Sus scrofa XP_020945467.1 (protein S100-A1 isoform X2)

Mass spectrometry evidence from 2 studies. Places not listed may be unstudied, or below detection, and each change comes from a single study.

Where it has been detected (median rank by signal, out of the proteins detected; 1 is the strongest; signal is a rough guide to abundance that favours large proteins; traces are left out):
- heart — rank 120 of 900 (1 study)
- triceps brachii muscle — rank 410 of 950 (1 study)
- biceps femoris muscle — rank 440 of 910 (1 study)

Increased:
- DMD exon 52 deletion vs wild type, older than 6 months — skeletal muscle of domestic pigs — 17x (n=2)